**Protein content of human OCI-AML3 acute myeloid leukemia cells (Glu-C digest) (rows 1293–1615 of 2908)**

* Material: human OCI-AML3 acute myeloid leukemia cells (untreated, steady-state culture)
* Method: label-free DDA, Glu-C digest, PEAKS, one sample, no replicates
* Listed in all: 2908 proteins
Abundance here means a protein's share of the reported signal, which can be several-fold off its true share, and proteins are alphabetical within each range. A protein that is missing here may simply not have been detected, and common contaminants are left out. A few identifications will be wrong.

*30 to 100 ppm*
ABCF3; ACAA1; ACOX3; ACSF3; ACSL3; ACTBL2; ADAR; ADD1; ADNP; AIMP2; ANAPC5; ANO6; AP1G1; AP3B1; APPL1; ARFGEF1; ARHGEF7; ARID1A; ARIH1; ARL6IP1; ARMC6; ARNT; ARPC3; ARPC5; ASAP1; ASH2L; ATP6V1C1.
ATXN2L; AUP1; BDH2; BICD2; BRAP; BRD4; BRD7; C8orf33; C9orf78; CA2; CAAP1; CAMK1; CBX5; CC2D1A; CCAR1; CCDC22; CCNK; CD151; CD2BP2; CD93; CEBPG; CEBPZ; CEP350; CFDP1; CHD1L; CHMP4A; CHMP6.
CIAO2B; CISD1; CIT; CLEC11A; CLPX; CLUH; CMTM6; CNOT2; CNOT3; CNP; COQ9; COX7A2; CPT2; CRNKL1; CTDSPL2; CTSA; CUL4A; CYC1; CYFIP1; DCK; DCTD; DDX10; DDX20; DDX56; DENND10; DHCR24; DHX16.
DLGAP5; DNAJC21; DOK2; DPF2; DPP9; DRG1; DUS3L; EHMT2; EIF3B; ELF1; EMD; ENY2; ETFDH; EXOSC2; EXOSC7; FAHD2A; FAM98A; FARSA; FGD3; FHL3; FKBP15; FYCO1; G3BP2; GBF1; GDI1; GET3; GIT1.
GMFB; GRAMD4; GTF2E2; GYPC; GYS1; HAUS8; HDAC1; HDLBP; HEATR3; HIBCH; HMBS; HMG20B; HMGCL; HMGN3; HNRNPD; HPRT1; HSF1; IGF2R; ING3; INPPL1; INSR; ISOC1; ISOC2; KIF11; KIF4A; KNSTRN; KRR1.
LAPTM5; LARS2; LCP2; LDHA; LIG1; LZIC; M6PR; MAGED2; MAP1S; MCMBP; MEPCE; MOB1A; MORC2; MORF4L1; MPP2; MRPL1; MRPL16; MRPL18; MRPL24; MRPL30; MRPL38; MRPL49; MRPL53; MRTFA; MSH2; MTAP; MTOR.
MVP; MYO1G; NCBP3; NDC80; NDRG1; NDUFV1; NFKB1; NFU1; NOB1; NOL7; NPEPPS; NRBP1; NT5C; NT5E; NUDCD2; NUDT3; NUF2; NUP155; NUP50; NUP58; OAS3; OGDH; OSGEPL1; OSTF1; P3H1; PAFAH1B1; PAIP2.
PALS2; PAPOLA; PDIA5; PDXDC1; PDXK; PEA15; PELP1; PGAM5; PGM2; PGP; PHAX; PLRG1; PMPCA; POLR1E; POLR2B; POLR2C; POP4; PPFIBP1; PPHLN1; PPIL3; PPP1R14B; PPP2CA; PPP5C; PPP6R1; PREPL; PRKAR2A; PRPF31.
PRPF6; PSME4; PSMF1; PTPN1; PTPN12; PUM3; PUS1; RAB35; RAB5A; RAP1GDS1; RASGRP2; RBM42; RECQL; RFX5; RHEB; RIDA; RIOX1; RNF126; RNF31; RPA3; RPL15; RPL30; RPL31; RPP38; RRP8; RRS1; RSL24D1.
RTCB; S100A9; SAE1; SAMD9; SAP30BP; SBNO1; SCAF1; SCP2; SCPEP1; SDE2; SERPINB9; SH3GLB2; SHOC2; SIN3A; SIPA1; SLC30A1; SMARCB1; SMARCE1; SNAP29; SNAPIN; SORD; SP1; SP3; SPTLC2; SREK1IP1; SRP54; SRP72.
SRSF4; STAG2; STAM2; STAT2; STK4; STUB1; STX6; STX8; SUGT1; SUMO1; SUZ12; TAOK3; TARS2; TCEA1; THUMPD3; THYN1; TJAP1; TM9SF4; TOE1; TOMM22; TOMM40; TOPBP1; TRAF3IP3; TRAFD1; TRIP13; TRIP6; TRMT10C.
TRMT6; TRRAP; TUBG1; TXLNG; TXN2; UBA5; UBE2E2; UBE2O; UBQLN2; UBR5; UBR7; UBXN1; UBXN4; UGGT1; USP7; VAV1; WAPL; WASHC5; WBP2; XPO5; YARS2; YKT6; ZC3H13; ZEB2; ZRANB2; ZZEF1.